Title: Pseudomonas aeruginosa Probable chemotaxis transducer (wspA)

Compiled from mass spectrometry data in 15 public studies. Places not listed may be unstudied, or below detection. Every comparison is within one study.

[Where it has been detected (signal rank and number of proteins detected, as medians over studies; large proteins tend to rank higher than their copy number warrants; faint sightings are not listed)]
- cultured cells (Pseudomonas aeruginosa with Pseudomonas phage WCHPA-P1); #840 of 3400 (1 study)
- cultured cells; #980 of 3100 (10 studies, middle half 670 to 1500)
- pellicle biofilm; #800 of 1800 (1 study)
- cultured cells (Pseudomonas aeruginosa with Pseudomonas phage phiKZ); #1200 of 3000 (2 studies, 910 to 1400)
- intracellular in epithelial cells (Pseudomonas aeruginosa with Homo sapiens); #2400 of 4200 (1 study)

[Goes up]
- carbenicillin (4 h) vs untreated 4 h control — Pseudomonas aeruginosa clinical isolate LESB58 grown in cation-adjusted Mueller-Hinton broth — 2.1× (n=4)

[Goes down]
- oxaborole-resistant mutant 7 vs wild type — Pseudomonas aeruginosa cultured in LB medium to early stationary phase — 1.5× (n=4)
- nutrient-replete growth vs 48 h nitrogen starvation — Pseudomonas aeruginosa UCBPP-PA14 cells in MOPS minimal medium — 2.4× (n=4)

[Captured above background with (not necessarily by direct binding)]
- heme probe IW39 vs DMSO, cells grown in minimal medium — probe-labelled, biotin-enriched proteins from Pseudomonas aeruginosa PAO1 cells — 2.6× (n=4)